Title: Saccharomyces cerevisiae CTR3 Copper transport protein CTR3

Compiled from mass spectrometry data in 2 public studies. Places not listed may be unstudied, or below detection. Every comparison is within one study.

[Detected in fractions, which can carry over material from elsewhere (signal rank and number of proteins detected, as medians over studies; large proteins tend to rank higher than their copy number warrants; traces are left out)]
cultured cells, mitochondria — no. 930 of 4100 (1 study)

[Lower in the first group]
nitrogen limitation (C/N 30) vs carbon limitation, in Saccharomyces cerevisiae chemostat cultures at dilution rate 0.2 per hour: 2.9x (n=2)
nitrogen limitation (C/N 50) vs carbon limitation, in Saccharomyces cerevisiae chemostat cultures at dilution rate 0.2 per hour: 5.3x (n=2)
nitrogen limitation (C/N 115) vs carbon limitation, in Saccharomyces cerevisiae chemostat cultures at dilution rate 0.2 per hour: 6.2x (n=2)
5 h vs 0 h in sporulation medium, in diploid SK1 budding yeast cells: 3x (n=3)
10 h vs 0 h in sporulation medium, in diploid SK1 budding yeast cells: 4.5x (n=3)